**MSMEG_6064, Lipoprotein, Mycolicibacterium smegmatis [A0R548]**

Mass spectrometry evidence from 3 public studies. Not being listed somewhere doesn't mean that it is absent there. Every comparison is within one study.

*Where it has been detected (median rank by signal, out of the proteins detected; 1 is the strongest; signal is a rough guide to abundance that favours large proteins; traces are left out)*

cultured cells; #1900 of 3600 (3 studies, 1400 to 2400)

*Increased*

riboflavin supplementation vs none, in Mycolicibacterium smegmatis wild-type cells grown to mid-log phase in 7H9 medium: 1.8-fold (n=3)

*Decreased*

heat shock 45 °C for 3 h vs 37 °C, wild type, in Mycolicibacterium smegmatis MC2 155 cultures grown in 7H9 medium: 14-fold (n=3)